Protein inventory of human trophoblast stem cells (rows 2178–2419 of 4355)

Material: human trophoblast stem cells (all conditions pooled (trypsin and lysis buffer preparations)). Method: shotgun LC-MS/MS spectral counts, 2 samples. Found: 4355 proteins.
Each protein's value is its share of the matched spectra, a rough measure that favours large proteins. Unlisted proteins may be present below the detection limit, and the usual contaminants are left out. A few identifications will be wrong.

rank	gene name	protein id	protein name	amount (ppm)	detected in
2178	VPS16	Q9H269	Vacuolar protein sorting-associated protein 16 homolog	110	2/2
2179	POMP	Q9Y244	Proteasome maturation protein	110	2/2
2180	PLPBP	O94903	Pyridoxal phosphate homeostasis protein	110	2/2
2181	POLDIP2	Q9Y2S7	Polymerase delta-interacting protein 2	110	2/2
2182	RPLP1	P05386	Large ribosomal subunit protein P1	110	2/2
2183	TMT1A	Q9H8H3	Thiol S-methyltransferase TMT1A	110	2/2
2184	RPL30	P62888	Large ribosomal subunit protein eL30	110	2/2
2185	PSMB6	P28072	Proteasome subunit beta type-6	110	2/2
2186	SEPTIN6	Q14141	Septin-6	110	2/2
2187	MRPL12	P52815	Large ribosomal subunit protein bL12m	110	2/2
2188	RBM27	Q9P2N5	RNA-binding protein 27	110	2/2
2189	DHRS7	Q9Y394	Dehydrogenase/reductase SDR family member 7	110	2/2
2190	RBX1	P62877	E3 ubiquitin-protein ligase RBX1	110	2/2
2191	TSTD1	Q8NFU3	Thiosulfate:glutathione sulfurtransferase	110	2/2
2192	TMEM214	Q6NUQ4	Transmembrane protein 214	110	2/2
2193	POLR1A	O95602	DNA-directed RNA polymerase I subunit RPA1	110	2/2
2194	PAXX	Q9BUH6	Protein PAXX	110	2/2
2195	PFDN6	O15212	Prefoldin subunit 6	110	2/2
2196	PARN	O95453	Poly(A)-specific ribonuclease PARN	110	2/2
2197	PPIH	O43447	Peptidyl-prolyl cis-trans isomerase H	110	2/2
2198	AHNAK2	Q8IVF2	Protein AHNAK2	110	2/2
2199	OGA	O60502	Protein O-GlcNAcase	110	2/2
2200	ZRANB2	O95218	Zinc finger Ran-binding domain-containing protein 2	110	2/2
2201	COMMD9	Q9P000	COMM domain-containing protein 9	110	2/2
2202	FAF1	Q9UNN5	FAS-associated factor 1	110	2/2
2203	ECM1	Q16610	Extracellular matrix protein 1	110	2/2
2204	SF3A2	Q15428	Splicing factor 3A subunit 2	110	2/2
2205	IPO8	O15397	Importin-8	110	2/2
2206	TSC22D2	O75157	TSC22 domain family protein 2	110	2/2
2207	RSF1	Q96T23	Remodeling and spacing factor 1	110	2/2
2208	UQCRB	P14927	Cytochrome b-c1 complex subunit 7	110	2/2
2209	H1-0	P07305	Histone H1.0	110	2/2
2210	PCNP	Q8WW12	PEST proteolytic signal-containing nuclear protein	110	2/2
2211	HDAC1	Q13547	Histone deacetylase 1	110	2/2
2212	PFN2	P35080	Profilin-2	110	2/2
2213	TACC3	Q9Y6A5	Transforming acidic coiled-coil-containing protein 3	110	2/2
2214	L1RE1	Q9UN81	LINE-1 retrotransposable element ORF1 protein	110	2/2
2215	PKN1	Q16512	Serine/threonine-protein kinase N1	100	2/2
2216	RAB8B	Q92930	Ras-related protein Rab-8B	100	2/2
2217	EPCAM	P16422	Epithelial cell adhesion molecule	100	2/2
2218	MSI2	Q96DH6	RNA-binding protein Musashi homolog 2	100	2/2
2219	CHCHD3	Q9NX63	MICOS complex subunit MIC19	100	2/2
2220	SNRPA	P09012	U1 small nuclear ribonucleoprotein A	100	2/2
2221	COX5B	P10606	Cytochrome c oxidase subunit 5B, mitochondrial	100	2/2
2222	BCAT2	O15382	Branched-chain-amino-acid aminotransferase, mitochondrial	100	2/2
2223	LSM8	O95777	U6 snRNA-associated Sm-like protein LSm8	100	2/2
2224	ATP6V1F	Q16864	V-type proton ATPase subunit F	100	2/2
2225	WDR77	Q9BQA1	Methylosome protein WDR77	100	2/2
2226	RECQL	P46063	ATP-dependent DNA helicase Q1	100	2/2
2227	NOB1	Q9ULX3	RNA-binding protein NOB1	100	2/2
2228	ARPP19	P56211	cAMP-regulated phosphoprotein 19	100	2/2
2229	THOC2	Q8NI27	THO complex subunit 2	100	2/2
2230	SYNJ2BP	P57105	Synaptojanin-2-binding protein	100	2/2
2231	TSG101	Q99816	Tumor susceptibility gene 101 protein	100	2/2
2232	ANKFY1	Q9P2R3	Rabankyrin-5	100	2/2
2233	PSEN1	P49768	Presenilin-1	100	2/2
2234	IDE	P14735	Insulin-degrading enzyme	100	2/2
2235	CEMIP2	Q9UHN6	Cell surface hyaluronidase CEMIP2	100	2/2
2236	RNPS1	Q15287	RNA-binding protein with serine-rich domain 1	100	2/2
2237	PMM1	Q92871	Phosphomannomutase 1	100	2/2
2238	COPS7A	Q9UBW8	COP9 signalosome complex subunit 7a	100	2/2
2239	BAIAP2L1	Q9UHR4	BAR/IMD domain-containing adapter protein 2-like 1	100	2/2
2240	CEP85	Q6P2H3	Centrosomal protein of 85 kDa	100	2/2
2241	NUBP1	P53384	Cytosolic Fe-S cluster assembly factor NUBP1	100	2/2
2242	MYL9	P24844	Myosin regulatory light polypeptide 9	100	2/2
2243	CCDC25	Q86WR0	Coiled-coil domain-containing protein 25	100	2/2
2244	NDUFB10	O96000	NADH dehydrogenase [ubiquinone] 1 beta subcomplex subunit 10	100	2/2
2245	NECTIN4	Q96NY8	Nectin-4	100	2/2
2246	RAP2B	P61225	Ras-related protein Rap-2b	100	2/2
2247	DPY30	Q9C005	Protein dpy-30 homolog	100	2/2
2248	RHOC	P08134	Rho-related GTP-binding protein RhoC	100	1/2
2249	NDUFB8	O95169	NADH dehydrogenase [ubiquinone] 1 beta subcomplex subunit 8, mitochondrial	100	2/2
2250	NMD3	Q96D46	60S ribosomal export protein NMD3	100	2/2
2251	MPZL1	O95297	Myelin protein zero-like protein 1	100	2/2
2252	MIX23	Q4VC31	Protein MIX23	100	2/2
2253	CNOT3	O75175	CCR4-NOT transcription complex subunit 3	100	2/2
2254	CYC1	P08574	Cytochrome c1, heme protein, mitochondrial	100	2/2
2255	CIRBP	Q14011	Cold-inducible RNA-binding protein	100	2/2
2256	PRKRA	O75569	Interferon-inducible double-stranded RNA-dependent protein kinase activator A	100	2/2
2257	BCCIP	Q9P287	BRCA2 and CDKN1A-interacting protein	100	2/2
2258	ACBD6	Q9BR61	Acyl-CoA-binding domain-containing protein 6	100	2/2
2259	SUGP1	Q8IWZ8	SURP and G-patch domain-containing protein 1	100	2/2
2260	ACTR10	Q9NZ32	Actin-related protein 10	100	2/2
2261	ST14	Q9Y5Y6	Suppressor of tumorigenicity 14 protein	100	2/2
2262	SRP19	P09132	Signal recognition particle 19 kDa protein	100	2/2
2263	RPL21	P46778	Large ribosomal subunit protein eL21	100	2/2
2264	SMU1	Q2TAY7	WD40 repeat-containing protein SMU1	100	2/2
2265	EXOC3	O60645	Exocyst complex component 3	100	2/2
2266	SNX12	Q9UMY4	Sorting nexin-12	100	2/2
2267	SLC4A1AP	Q9BWU0	Kanadaptin	100	2/2
2268	APRT	P07741	Adenine phosphoribosyltransferase	100	2/2
2269	GNAI3	P08754	Guanine nucleotide-binding protein G(i) subunit alpha-3	100	2/2
2270	MTOR	P42345	Serine/threonine-protein kinase mTOR	100	2/2
2271	SBDS	Q9Y3A5	Ribosome maturation protein SBDS	100	2/2
2272	NDUFA12	Q9UI09	NADH dehydrogenase [ubiquinone] 1 alpha subcomplex subunit 12	100	2/2
2273	RELCH	Q9P260	RAB11-binding protein RELCH	100	2/2
2274	EPS8	Q12929	Epidermal growth factor receptor kinase substrate 8	100	2/2
2275	CNN1	P51911	Calponin-1	100	2/2
2276	NSDHL	Q15738	Sterol-4-alpha-carboxylate 3-dehydrogenase, decarboxylating	100	2/2
2277	CSNK1E	P49674	Casein kinase I isoform epsilon	100	2/2
2278	OCIAD1	Q9NX40	OCIA domain-containing protein 1	100	2/2
2279	MRPS18B	Q9Y676	Small ribosomal subunit protein mS40	100	2/2
2280	GNG12	Q9UBI6	Guanine nucleotide-binding protein G(I)/G(S)/G(O) subunit gamma-12	100	2/2
2281	NCSTN	Q92542	Nicastrin	100	2/2
2282	CAPN6	Q9Y6Q1	Calpain-6	100	2/2
2283	CUL5	Q93034	Cullin-5	100	2/2
2284	EPN1	Q9Y6I3	Epsin-1	100	2/2
2285	EXOSC7	Q15024	Exosome complex component RRP42	99	2/2
2286	PUDP	Q08623	Pseudouridine-5'-phosphatase	99	2/2
2287	FIS1	Q9Y3D6	Mitochondrial fission 1 protein	99	2/2
2288	SLC1A5	Q15758	Neutral amino acid transporter B(0)	99	2/2
2289	LZIC	Q8WZA0	Protein LZIC	99	2/2
2290	SF3B6	Q9Y3B4	Splicing factor 3B subunit 6	99	2/2
2291	LBR	Q14739	Delta(14)-sterol reductase LBR	99	2/2
2292	TSN	Q15631	Translin	99	2/2
2293	FANCI	Q9NVI1	Fanconi anemia group I protein	99	2/2
2294	PEF1	Q9UBV8	Peflin	99	2/2
2295	RALY	Q9UKM9	RNA-binding protein Raly	99	2/2
2296	SCPEP1	Q9HB40	Retinoid-inducible serine carboxypeptidase	99	2/2
2297	MICAL2	O94851	[F-actin]-monooxygenase MICAL2	99	2/2
2298	COBL	O75128	Protein cordon-bleu	99	2/2
2299	ANKRD17	O75179	Ankyrin repeat domain-containing protein 17	99	2/2
2300	ARPC4	P59998	Actin-related protein 2/3 complex subunit 4	99	2/2
2301	SEPTIN10	Q9P0V9	Septin-10	99	2/2
2302	ATP1B1	P05026	Sodium/potassium-transporting ATPase subunit beta-1	99	2/2
2303	NPTN	Q9Y639	Neuroplastin	99	2/2
2304	AAGAB	Q6PD74	Alpha- and gamma-adaptin-binding protein p34	99	2/2
2305	MAP2K4	P45985	Dual specificity mitogen-activated protein kinase kinase 4	99	2/2
2306	SKIC2	Q15477	Superkiller complex protein 2	99	2/2
2307	WAPL	Q7Z5K2	Wings apart-like protein homolog	99	2/2
2308	RIC8A	Q9NPQ8	Chaperone Ric-8A	99	2/2
2309	NUDT9	Q9BW91	ADP-ribose pyrophosphatase, mitochondrial	99	2/2
2310	PEX14	O75381	Peroxisomal membrane protein PEX14	99	2/2
2311	SEL1L	Q9UBV2	Protein sel-1 homolog 1	99	2/2
2312	CD2BP2	O95400	CD2 antigen cytoplasmic tail-binding protein 2	99	2/2
2313	ZFYVE16	Q7Z3T8	Zinc finger FYVE domain-containing protein 16	99	2/2
2314	EXOSC4	Q9NPD3	Exosome complex component RRP41	99	2/2
2315	DNM3	Q9UQ16	Dynamin-3	98	1/2
2316	RAB5B	P61020	Ras-related protein Rab-5B	97	2/2
2317	REEP5	Q00765	Receptor expression-enhancing protein 5	97	2/2
2318	EPB41L3	Q9Y2J2	Band 4.1-like protein 3	97	2/2
2319	UBE2Z	Q9H832	Ubiquitin-conjugating enzyme E2 Z	97	2/2
2320	COG4	Q9H9E3	Conserved oligomeric Golgi complex subunit 4	97	2/2
2321	NIFK	Q9BYG3	MKI67 FHA domain-interacting nucleolar phosphoprotein	97	2/2
2322	PSIP1	O75475	PC4 and SFRS1-interacting protein	97	2/2
2323	HYPK	Q9NX55	Huntingtin-interacting protein K	97	2/2
2324	KIF2A	O00139	Kinesin-like protein KIF2A	97	2/2
2325	DARS2	Q6PI48	Aspartate--tRNA ligase, mitochondrial	97	2/2
2326	UFD1	Q92890	Ubiquitin recognition factor in ER-associated degradation protein 1	97	2/2
2327	CDC73	Q6P1J9	Parafibromin	97	2/2
2328	SPTLC2	O15270	Serine palmitoyltransferase 2	97	2/2
2329	MARK2	Q7KZI7	Serine/threonine-protein kinase MARK2	97	2/2
2330	FERMT2	Q96AC1	Fermitin family homolog 2	97	2/2
2331	AKAP1	Q92667	A-kinase anchor protein 1, mitochondrial	97	2/2
2332	STXBP1	P61764	Syntaxin-binding protein 1	97	2/2
2333	RPA3	P35244	Replication protein A 14 kDa subunit	97	2/2
2334	YY1	P25490	Transcriptional repressor protein YY1	97	2/2
2335	ELMO1	Q92556	Engulfment and cell motility protein 1	97	2/2
2336	CMAS	Q8NFW8	N-acylneuraminate cytidylyltransferase	97	2/2
2337	DNAJC1	Q96KC8	DnaJ homolog subfamily C member 1	97	2/2
2338	ANAPC7	Q9UJX3	Anaphase-promoting complex subunit 7	97	2/2
2339	TIMMDC1	Q9NPL8	Complex I assembly factor TIMMDC1, mitochondrial	97	2/2
2340	AK1	P00568	Adenylate kinase isoenzyme 1	97	2/2
2341	GMFB	P60983	Glia maturation factor beta	97	2/2
2342	NDC80	O14777	Kinetochore protein NDC80 homolog	97	2/2
2343	IRF2BP2	Q7Z5L9	Interferon regulatory factor 2-binding protein 2	97	2/2
2344	LSG1	Q9H089	Large subunit GTPase 1 homolog	96	2/2
2345	B2M	P61769	Beta-2-microglobulin	96	2/2
2346	MRPL50	Q8N5N7	Large ribosomal subunit protein mL50	96	2/2
2347	HP1BP3	Q5SSJ5	Heterochromatin protein 1-binding protein 3	96	2/2
2348	PPCS	Q9HAB8	Phosphopantothenate--cysteine ligase	96	2/2
2349	KRR1	Q13601	KRR1 small subunit processome component homolog	96	2/2
2350	CLASP1	Q7Z460	CLIP-associating protein 1	96	2/2
2351	SLTM	Q9NWH9	SAFB-like transcription modulator	96	2/2
2352	SIPA1L1	O43166	Signal-induced proliferation-associated 1-like protein 1	96	2/2
2353	LGMN	Q99538	Legumain	96	2/2
2354	NDUFS8	O00217	NADH dehydrogenase [ubiquinone] iron-sulfur protein 8, mitochondrial	95	2/2
2355	BAG2	O95816	BAG family molecular chaperone regulator 2	95	2/2
2356	ASL	P04424	Argininosuccinate lyase	95	2/2
2357	WASHC2A	Q641Q2	WASH complex subunit 2A	95	2/2
2358	TIMP3	P35625	Metalloproteinase inhibitor 3	95	2/2
2359	RRAS	P10301	Ras-related protein R-Ras	95	2/2
2360	PLEKHG3	A1L390	Pleckstrin homology domain-containing family G member 3	95	2/2
2361	PHF3	Q92576	PHD finger protein 3	94	2/2
2362	SMARCA1	P28370	SWI/SNF-related matrix-associated actin-dependent regulator of chromatin subfamily A member 1	93	2/2
2363	LGALSL	Q3ZCW2	Galectin-related protein	93	2/2
2364	H3-7	Q5TEC6	Histone H3-7	93	2/2
2365	PAFAH1B2	P68402	Platelet-activating factor acetylhydrolase IB subunit alpha2	93	2/2
2366	CDCP1	Q9H5V8	CUB domain-containing protein 1	93	2/2
2367	IMP3	Q9NV31	U3 small nucleolar ribonucleoprotein protein IMP3	93	2/2
2368	NADSYN1	Q6IA69	Glutamine-dependent NAD(+) synthetase	93	2/2
2369	RPS16	P62249	Small ribosomal subunit protein uS9	93	2/2
2370	ATP6V1G1	O75348	V-type proton ATPase subunit G 1	93	2/2
2371	NACAD	O15069	NAC-alpha domain-containing protein 1	92	2/2
2372	RAP1A	P62834	Ras-related protein Rap-1A	92	2/2
2373	ADD3	Q9UEY8	Gamma-adducin	92	2/2
2374	NDUFB9	Q9Y6M9	NADH dehydrogenase [ubiquinone] 1 beta subcomplex subunit 9	92	2/2
2375	NUP210	Q8TEM1	Nuclear pore membrane glycoprotein 210	92	2/2
2376	RGS10	O43665	Regulator of G-protein signaling 10	92	2/2
2377	SDCBP	O00560	Syntenin-1	92	2/2
2378	PABPN1	Q86U42	Polyadenylate-binding protein 2	92	2/2
2379	SLC7A5	Q01650	Large neutral amino acids transporter small subunit 1	92	2/2
2380	VPS36	Q86VN1	Vacuolar protein-sorting-associated protein 36	92	2/2
2381	PARD6B	Q9BYG5	Partitioning defective 6 homolog beta	92	2/2
2382	NEDD4	P46934	E3 ubiquitin-protein ligase NEDD4	92	2/2
2383	FUT8	Q9BYC5	Alpha-(1,6)-fucosyltransferase	92	2/2
2384	AK6	Q9Y3D8	Adenylate kinase isoenzyme 6	92	2/2
2385	NPC2	P61916	NPC intracellular cholesterol transporter 2	92	2/2
2386	NDUFA2	O43678	NADH dehydrogenase [ubiquinone] 1 alpha subcomplex subunit 2	92	2/2
2387	RRM2	P31350	Ribonucleoside-diphosphate reductase subunit M2	92	2/2
2388	TRIM16	O95361	Tripartite motif-containing protein 16	92	2/2
2389	BANF1	O75531	Barrier-to-autointegration factor	92	2/2
2390	RALB	P11234	Ras-related protein Ral-B	92	2/2
2391	LSR	Q86X29	Lipolysis-stimulated lipoprotein receptor	92	2/2
2392	DNAJC2	Q99543	DnaJ homolog subfamily C member 2	92	2/2
2393	NAGA	P17050	Alpha-N-acetylgalactosaminidase	92	2/2
2394	TAB1	Q15750	TGF-beta-activated kinase 1 and MAP3K7-binding protein 1	92	2/2
2395	PCM1	Q15154	Pericentriolar material 1 protein	92	2/2
2396	SURF4	O15260	Surfeit locus protein 4	92	2/2
2397	MPI	P34949	Mannose-6-phosphate isomerase	91	2/2
2398	RPS29	P62273	Small ribosomal subunit protein uS14	91	2/2
2399	GPHN	Q9NQX3	Gephyrin	91	2/2
2400	TIMM10	P62072	Mitochondrial import inner membrane translocase subunit Tim10	91	2/2
2401	ZC3H15	Q8WU90	Zinc finger CCCH domain-containing protein 15	91	2/2
2402	PIN1	Q13526	Peptidyl-prolyl cis-trans isomerase NIMA-interacting 1	91	2/2
2403	RELA	Q04206	Transcription factor p65	91	2/2
2404	CYCS	P99999	Cytochrome c	91	2/2
2405	RFC5	P40937	Replication factor C subunit 5	91	2/2
2406	SYPL1	Q16563	Synaptophysin-like protein 1	91	2/2
2407	GET4	Q7L5D6	Golgi to ER traffic protein 4 homolog	91	2/2
2408	ISOC1	Q96CN7	Isochorismatase domain-containing protein 1	91	2/2
2409	ITCH	Q96J02	E3 ubiquitin-protein ligase Itchy homolog	91	2/2
2410	EDC3	Q96F86	Enhancer of mRNA-decapping protein 3	91	2/2
2411	NDUFAB1	O14561	Acyl carrier protein, mitochondrial	91	2/2
2412	PLEKHA5	Q9HAU0	Pleckstrin homology domain-containing family A member 5	91	2/2
2413	IQGAP3	Q86VI3	Ras GTPase-activating-like protein IQGAP3	91	2/2
2414	SUMO3	P55854	Small ubiquitin-related modifier 3	91	2/2
2415	STARD10	Q9Y365	START domain-containing protein 10	91	2/2
2416	GAB2	Q9UQC2	GRB2-associated-binding protein 2	91	2/2
2417	ABRAXAS2	Q15018	BRISC complex subunit Abraxas 2	91	2/2
2418	DDX20	Q9UHI6	Probable ATP-dependent RNA helicase DDX20	91	2/2
2419	POLR1G	O15446	DNA-directed RNA polymerase I subunit RPA34	91	2/2